== Zea mays Phosphoribulokinase (LOC100282845) ==

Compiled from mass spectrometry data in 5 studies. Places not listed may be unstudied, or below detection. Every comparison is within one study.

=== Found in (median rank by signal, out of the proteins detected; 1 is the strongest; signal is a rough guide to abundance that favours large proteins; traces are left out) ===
leaf (Zea mays with Bipolaris maydis): #77 of 680 (1 study)
leaf: #130 of 1500 (3 studies, 55 to 330)

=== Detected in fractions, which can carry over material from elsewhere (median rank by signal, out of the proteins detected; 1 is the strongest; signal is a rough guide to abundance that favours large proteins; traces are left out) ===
leaf, depleted of abundant proteins: #95 of 2100 (1 study)

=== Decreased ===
RuBisCO-depleted leaf extracts of maize inbred B73 | drought (10 days) vs well-watered, in inbred B73 | 2.3x (n=3)
leaves of popcorn maize seedlings of the osmotic-sensitive inbred line 1877-3 | PEG osmotic stress vs control in sensitive line | quantified only in Sensitive control (n=3)